# Tc00.1047053506885.390 (AMP deaminase), Trypanosoma cruzi

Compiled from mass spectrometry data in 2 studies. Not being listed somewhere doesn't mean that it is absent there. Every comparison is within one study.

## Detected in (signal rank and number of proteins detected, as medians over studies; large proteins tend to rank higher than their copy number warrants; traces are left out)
cultured cells — #1600 of 3200 (1 study)
epimastigotes — #4300 of 7500 (1 study)

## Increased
metacyclic trypomastigotes vs epimastigotes [Trypanosoma cruzi Sylvio X10 metacyclic trypomastigotes purified from culture vs Trypanosoma cruzi Sylvio X10 epimastigotes from axenic culture]: 2.2× (n=4)